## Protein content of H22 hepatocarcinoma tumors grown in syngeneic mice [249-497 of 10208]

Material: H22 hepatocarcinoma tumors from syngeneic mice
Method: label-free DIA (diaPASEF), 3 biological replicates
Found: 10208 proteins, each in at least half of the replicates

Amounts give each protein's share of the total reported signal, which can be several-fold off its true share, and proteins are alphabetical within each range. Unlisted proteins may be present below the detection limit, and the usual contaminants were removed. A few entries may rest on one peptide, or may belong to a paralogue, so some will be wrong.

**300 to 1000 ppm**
Aco2 (Aconitate hydratase, mitochondrial) [Q99KI0]
Acot9 (Acyl-coenzyme A thioesterase 9, mitochondrial) [Q9R0X4]
Actn4 (Alpha-actinin-4) [P57780]
Actr2 (Actin-related protein 2) [P61161]
Ak2 (Adenylate kinase 2, mitochondrial) [Q9WTP6]
Akr1b1 (Aldo-keto reductase family 1 member B1) [P45376]
Alyref (THO complex subunit 4) [O08583]
Anp32b (Acidic leucine-rich nuclear phosphoprotein 32 family member B) [Q9EST5]
Anxa6 (Annexin A6) [P14824]
Ap1b1 (AP-1 complex subunit beta-1) [O35643]
Apoa4 (Apolipoprotein A-IV) [P06728]
Aprt (Adenine phosphoribosyltransferase) [P08030]
Arg1 (Arginase-1) [Q61176]
Arpc1b (Actin-related protein 2/3 complex subunit 1B) [Q9WV32]
Arpc2 (Actin-related protein 2/3 complex subunit 2) [Q9CVB6]
Atp1a2 (Sodium/potassium-transporting ATPase subunit alpha-2) [Q6PIE5]
Atp2a1 (Sarcoplasmic/endoplasmic reticulum calcium ATPase 1) [Q8R429]
Atp5f1c (ATP synthase F(1) complex subunit gamma, mitochondrial) [Q91VR2]
Atp5me (ATP synthase F(0) complex subunit e, mitochondrial) [Q06185]
Atp5mf (ATP synthase F(0) complex subunit f, mitochondrial) [P56135]
Atp5mg (ATP synthase F(0) complex subunit g, mitochondrial) [Q9CPQ8]
Atp5pb (ATP synthase peripheral stalk subunit b, mitochondrial) [Q9CQQ7]
Atp5po (ATP synthase peripheral stalk subunit OSCP, mitochondrial) [Q9DB20]
Banf1 (Barrier-to-autointegration factor) [O54962]
Bgn (Biglycan) [P28653]
C1qbp (Complement component 1 Q subcomponent-binding protein, mitochondrial) [O35658]
Calm1/Calm2/Calm3 (Calmodulin-1) [P0DP26]
Camp (Cathelicidin antimicrobial peptide) [P51437]
Cand1 (Cullin-associated NEDD8-dissociated protein 1) [Q6ZQ38]
Cap1 (Adenylyl cyclase-associated protein 1) [P40124]
Capn2 (Calpain-2 catalytic subunit) [O08529]
Capza2 (F-actin-capping protein subunit alpha-2) [P47754]
Cct5 (T-complex protein 1 subunit epsilon) [P80316]
Cep112 (Centrosomal protein of 112 kDa) [Q5PR68]
Ces1c (Carboxylesterase 1C) [P23953]
Clta (Clathrin light chain A) [O08585]
Coro1a (Coronin-1A) [O89053]
Cox5b (Cytochrome c oxidase subunit 5B, mitochondrial) [P19536]
Cox7a2 (Cytochrome c oxidase subunit 7A2, mitochondrial) [P48771]
Cox7c (Cytochrome c oxidase subunit 7C, mitochondrial) [P17665]
Ctsb (Cathepsin B) [P10605]
Ctsd (Cathepsin D) [P18242]
Dad1 (Dolichyl-diphosphooligosaccharide--protein glycosyltransferase subunit DAD1) [P61804]
Dars1 (Aspartate--tRNA ligase, cytoplasmic) [Q922B2]
Ddx21 (Nucleolar RNA helicase 2) [Q9JIK5]
Ddx39b (Spliceosome RNA helicase Ddx39b) [Q9Z1N5]
Ddx5 (Probable ATP-dependent RNA helicase DDX5) [Q61656]
Dld (Dihydrolipoyl dehydrogenase, mitochondrial) [O08749]
Dlst (Dihydrolipoyllysine-residue succinyltransferase component of 2-oxoglutarate dehydrogenase complex, mitochondrial) [Q9D2G2]
Dnaja2 (DnaJ homolog subfamily A member 2) [Q9QYJ0]
Eif1a (Eukaryotic translation initiation factor 1A) [Q60872]
Eif3c (Eukaryotic translation initiation factor 3 subunit C) [Q8R1B4]
Eif4h (Eukaryotic translation initiation factor 4H) [Q9WUK2]
Eif5a (Eukaryotic translation initiation factor 5A-1) [P63242]
Eif6 (Eukaryotic translation initiation factor 6) [O55135]
Elavl1 (ELAV-like protein 1) [P70372]
Elob (Elongin-B) [P62869]
Erp29 (Endoplasmic reticulum resident protein 29) [P57759]
Etf1 (Eukaryotic peptide chain release factor subunit 1) [Q8BWY3]
Etfb (Electron transfer flavoprotein subunit beta) [Q9DCW4]
Ewsr1 (RNA-binding protein EWS) [Q61545]
Fasn (Fatty acid synthase) [P19096]
Fbl (rRNA 2'-O-methyltransferase fibrillarin) [P35550]
Fbxl22 (F-box and leucine-rich protein 22) [Q8C7B6]
Fga (Fibrinogen alpha chain) [E9PV24]
Fgg (Fibrinogen gamma chain) [Q8VCM7]
Fh (Fumarate hydratase, mitochondrial) [P97807]
Fkbp1a (Peptidyl-prolyl cis-trans isomerase FKBP1A) [P26883]
Fkbp4 (Peptidyl-prolyl cis-trans isomerase FKBP4) [P30416]
Flna (Filamin-A) [Q8BTM8]
Flnc (Filamin-C) [Q8VHX6]
Fn1 (Fibronectin) [P11276]
Fth1 (Ferritin heavy chain) [P09528]
Gars1 (Glycine--tRNA ligase) [Q9CZD3]
Gdi2 (Rab GDP dissociation inhibitor beta) [Q61598]
Glud1 (Glutamate dehydrogenase 1, mitochondrial) [P26443]
Gnb2 (Guanine nucleotide-binding protein G(I)/G(S)/G(T) subunit beta-2) [P62880]
Got1 (Aspartate aminotransferase, cytoplasmic) [P05201]
Gpx1 (Glutathione peroxidase 1) [P11352]
H1-4 (Histone H1.4) [P43274]
H2-D1 (H-2 class I histocompatibility antigen, D-D alpha chain) [P01900]
Hint1 (Adenosine 5'-monophosphoramidase HINT1) [P70349]
Hk1 (Hexokinase-1) [P17710]
Hm13 (Signal peptide peptidase) [Q9D8V0]
Hnrnpa1 (Heterogeneous nuclear ribonucleoprotein A1) [P49312]
Hnrnpd (Heterogeneous nuclear ribonucleoprotein D0) [Q60668]
Hnrnpdl (Heterogeneous nuclear ribonucleoprotein D-like) [Q9Z130]
Hnrnph1 (Heterogeneous nuclear ribonucleoprotein H) [O35737]
Hnrnpm (Heterogeneous nuclear ribonucleoprotein M) [Q9D0E1]
Hp (Haptoglobin) [Q61646]
Hsd17b10 (3-hydroxyacyl-CoA dehydrogenase type-2) [O08756]
Hspa4 (Heat shock 70 kDa protein 4) [Q61316]
Hsph1 (Heat shock protein 105 kDa) [Q61699]
Hyou1 (Hypoxia up-regulated protein 1) [Q9JKR6]
Iap (IgE-binding protein) [P03975]
Iars1 (Isoleucine--tRNA ligase, cytoplasmic) [Q8BU30]
Ighm (Immunoglobulin heavy constant mu) [P01872]
Immt (MICOS complex subunit Mic60) [Q8CAQ8]
Ipo5 (Importin-5) [Q8BKC5]
Itga3 (Integrin alpha-3) [Q62470]
Itgb2 (Integrin beta-2) [P11835]
Khsrp (Far upstream element-binding protein 2) [Q3U0V1]
Kng1 (Kininogen-1) [O08677]
Kpnb1 (Importin subunit beta-1) [P70168]
Krt8 (Keratin, type II cytoskeletal 8) [P11679]
Lamc1 (Laminin subunit gamma-1) [P02468]
Lasp1 (LIM and SH3 domain protein 1) [Q61792]
Lgals3 (Galectin-3) [P16110]
Lgals7 (Galectin-7) [O54974]
Lman2 (Vesicular integral-membrane protein VIP36) [Q9DBH5]
Lnpep (Leucyl-cystinyl aminopeptidase) [Q8C129]
Macroh2a1 (Core histone macro-H2A.1) [Q9QZQ8]
Mrpl12 (Large ribosomal subunit protein bL12m) [Q9DB15]
Mtdh (Protein LYRIC) [Q80WJ7]
Mug1 (Murinoglobulin-1) [P28665]
Mvp (Major vault protein) [Q9EQK5]
Mybbp1a (Myb-binding protein 1A) [Q7TPV4]
Nans (N-acetylneuraminate-9-phosphate synthase) [Q99J77]
Nap1l4 (Nucleosome assembly protein 1-like 4) [Q78ZA7]
Nars1 (Asparagine--tRNA ligase, cytoplasmic) [Q8BP47]
Nme1 (Nucleoside diphosphate kinase A) [P15532]
Nono (Non-POU domain-containing octamer-binding protein) [Q99K48]
Npc2 (NPC intracellular cholesterol transporter 2) [Q9Z0J0]
Nudc (Nuclear migration protein nudC) [O35685]
Oat (Ornithine aminotransferase, mitochondrial) [P29758]
Ogdh (2-oxoglutarate dehydrogenase complex component E1) [Q60597]
Pafah1b1 (Platelet-activating factor acetylhydrolase IB subunit beta) [P63005]
Paics (Bifunctional phosphoribosylaminoimidazole carboxylase/phosphoribosylaminoimidazole succinocarboxamide synthetase) [Q9DCL9]
Pcna (Proliferating cell nuclear antigen) [P17918]
Pdha1 (Pyruvate dehydrogenase E1 component subunit alpha, somatic form, mitochondrial) [P35486]
Pdha2 (Pyruvate dehydrogenase E1 component subunit alpha, testis-specific form, mitochondrial) [P35487]
Pdia4 (Protein disulfide-isomerase A4) [P08003]
Pdlim1 (PDZ and LIM domain protein 1) [O70400]
Pgd (6-phosphogluconate dehydrogenase, decarboxylating) [Q9DCD0]
Phgdh (D-3-phosphoglycerate dehydrogenase) [Q61753]
Plec (Plectin) [Q9QXS1]
Plp2 (Proteolipid protein 2) [Q9R1Q7]
Postn (Periostin) [Q62009]
Ppid (Peptidyl-prolyl cis-trans isomerase D) [Q9CR16]
Ppp1cc (Serine/threonine-protein phosphatase PP1-gamma catalytic subunit) [P63087]
Ppp2cb (Serine/threonine-protein phosphatase 2A catalytic subunit beta isoform) [P62715]
Prdx1 (Peroxiredoxin-1) [P35700]
Prkcsh (Glucosidase 2 subunit beta) [O08795]
Prmt1 (Protein arginine N-methyltransferase 1) [Q9JIF0]
Prph (Peripherin) [P15331]
Prps1 (Ribose-phosphate pyrophosphokinase 1) [Q9D7G0]
Psma1 (Proteasome subunit alpha type-1) [Q9R1P4]
Psma3 (Proteasome subunit alpha type-3) [O70435]
Psma4 (Proteasome subunit alpha type-4) [Q9R1P0]
Psma5 (Proteasome subunit alpha type-5) [Q9Z2U1]
Psmb1 (Proteasome subunit beta type-1) [O09061]
Psmb2 (Proteasome subunit beta type-2) [Q9R1P3]
Psmb4 (Proteasome subunit beta type-4) [P99026]
Psmb6 (Proteasome subunit beta type-6) [Q60692]
Psmc3 (26S proteasome regulatory subunit 6A) [O88685]
Ptges3 (Prostaglandin E synthase 3) [Q9R0Q7]
Rab10 (Ras-related protein Rab-10) [P61027]
Rab11b (Ras-related protein Rab-11B) [P46638]
Rab1a (Ras-related protein Rab-1A) [P62821]
Rab2a (Ras-related protein Rab-2A) [P53994]
Rab5c (Ras-related protein Rab-5C) [P35278]
Rap1a (Ras-related protein Rap-1A) [P62835]
Rbbp4 (Histone-binding protein RBBP4) [Q60972]
Rbmxl1 (RNA binding motif protein, X-linked-like-1) [Q91VM5]
Rhoc (Rho-related GTP-binding protein RhoC) [Q62159]
Rnh1 (Ribonuclease inhibitor) [Q91VI7]
Rpl10a (Large ribosomal subunit protein uL1) [P53026]
Rpl13 (Large ribosomal subunit protein eL13) [P47963]
Rpl13a (Large ribosomal subunit protein uL13) [P19253]
Rpl17 (Large ribosomal subunit protein uL22) [Q9CPR4]
Rpl18a (Large ribosomal subunit protein eL20) [P62717]
Rpl23 (Large ribosomal subunit protein uL14) [P62830]
Rpl24 (Large ribosomal subunit protein eL24) [Q8BP67]
Rpl26 (Large ribosomal subunit protein uL24) [P61255]
Rpl27 (Large ribosomal subunit protein eL27) [P61358]
Rpl28 (Large ribosomal subunit protein eL28) [P41105]
Rpl3 (Large ribosomal subunit protein uL3) [P27659]
Rpl34 (Large ribosomal subunit protein eL34) [Q9D1R9]
Rpl36 (Large ribosomal subunit protein eL36) [P47964]
Rpl37a (Large ribosomal subunit protein eL43) [P61514]
Rpn1 (Dolichyl-diphosphooligosaccharide--protein glycosyltransferase subunit 1) [Q91YQ5]
Rpn2 (Dolichyl-diphosphooligosaccharide--protein glycosyltransferase subunit 2) [Q9DBG6]
Rps13 (Small ribosomal subunit protein uS15) [P62301]
Rps15a (Small ribosomal subunit protein uS8) [P62245]
Rps17 (Small ribosomal subunit protein eS17) [P63276]
Rps2 (Small ribosomal subunit protein uS5) [P25444]
Rps20 (Small ribosomal subunit protein uS10) [P60867]
Rps23 (Small ribosomal subunit protein uS12) [P62267]
Rps26 (Small ribosomal subunit protein eS26) [P62855]
Rps27 (Small ribosomal subunit protein eS27) [Q6ZWU9]
Rps28 (Small ribosomal subunit protein eS28) [P62858]
Ruvbl1 (RuvB-like 1) [P60122]
Ruvbl2 (RuvB-like 2) [Q9WTM5]
Ryr1 (Ryanodine receptor 1) [E9PZQ0]
S100a8 (Protein S100-A8) [P27005]
Sarnp (SAP domain-containing ribonucleoprotein) [Q9D1J3]
Sars1 (Serine--tRNA ligase, cytoplasmic) [P26638]
Sec61b (Protein transport protein Sec61 subunit beta) [Q9CQS8]
Septin7 (Septin-7) [O55131]
Serbp1 (SERPINE1 mRNA-binding protein 1) [Q9CY58]
Serpina1c (Alpha-1-antitrypsin 1-3) [Q00896]
Serpinb6 (Serpin B6) [Q60854]
Serpinc1 (Antithrombin-III) [P32261]
Sf3b3 (Splicing factor 3B subunit 3) [Q921M3]
Shmt2 (Serine hydroxymethyltransferase, mitochondrial) [Q9CZN7]
Slc16a1 (Monocarboxylate transporter 1) [P53986]
Slc25a24 (Mitochondrial adenyl nucleotide antiporter SLC25A24) [Q8BMD8]
Snrpb (Small nuclear ribonucleoprotein-associated protein B) [P27048]
Snrpd2 (Small nuclear ribonucleoprotein Sm D2) [P62317]
Snrpd3 (Small nuclear ribonucleoprotein Sm D3) [P62320]
Snu13 (NHP2-like protein 1) [Q9D0T1]
Sod1 (Superoxide dismutase [Cu-Zn]) [P08228]
Sod2 (Superoxide dismutase [Mn], mitochondrial) [P09671]
Spata16 (Spermatogenesis-associated protein 16) [Q8C636]
Sptan1 (Spectrin alpha chain, non-erythrocytic 1) [P16546]
Srsf3 (Serine/arginine-rich splicing factor 3) [P84104]
Srsf4 (Serine/arginine-rich splicing factor 4) [Q8VE97]
Srsf7 (Serine/arginine-rich splicing factor 7) [Q8BL97]
Ssr4 (Translocon-associated protein subunit delta) [Q62186]
Stoml2 (Stomatin-like protein 2, mitochondrial) [Q99JB2]
Syncrip (Heterogeneous nuclear ribonucleoprotein Q) [Q7TMK9]
Syngr2 (Synaptogyrin-2) [O55101]
Tagln3 (Transgelin-3) [Q9R1Q8]
Taldo1 (Transaldolase) [Q93092]
Tardbp (TAR DNA-binding protein 43) [Q921F2]
Tars1 (Threonine--tRNA ligase 1, cytoplasmic) [Q9D0R2]
Tgfbi (Transforming growth factor-beta-induced protein ig-h3) [P82198]
Tkt (Transketolase) [P40142]
Tmed10 (Transmembrane emp24 domain-containing protein 10) [Q9D1D4]
Top1 (DNA topoisomerase 1) [Q04750]
Top2a (DNA topoisomerase 2-alpha) [Q01320]
Tpt1 (Translationally-controlled tumor protein) [P63028]
Ttr (Transthyretin) [P07309]
Tuba3a (Tubulin alpha-3 chain) [P05214]
Tubb6 (Tubulin beta-6 chain) [Q922F4]
Tufm (Elongation factor Tu, mitochondrial) [Q8BFR5]
Uba1 (Ubiquitin-like modifier-activating enzyme 1) [Q02053]
Ube2n (Ubiquitin-conjugating enzyme E2 N) [P61089]
Ube2v1 (Ubiquitin-conjugating enzyme E2 variant 1) [Q9CZY3]
Uqcrfs1 (Cytochrome b-c1 complex subunit Rieske, mitochondrial) [Q9CR68]
Usp14 (Ubiquitin carboxyl-terminal hydrolase 14) [Q9JMA1]
Vapb (Vesicle-associated membrane protein-associated protein B) [Q9QY76]
Vat1 (Synaptic vesicle membrane protein VAT-1 homolog) [Q62465]
Vcl (Vinculin) [Q64727]
Vdac3 (Non-selective voltage-gated ion channel VDAC3) [Q60931]
Wdr1 (WD repeat-containing protein 1) [O88342]
Ybx1 (Y-box-binding protein 1) [P62960]
Ybx3 (Y-box-binding protein 3) [Q9JKB3]
Ywhah (14-3-3 protein eta) [P68510]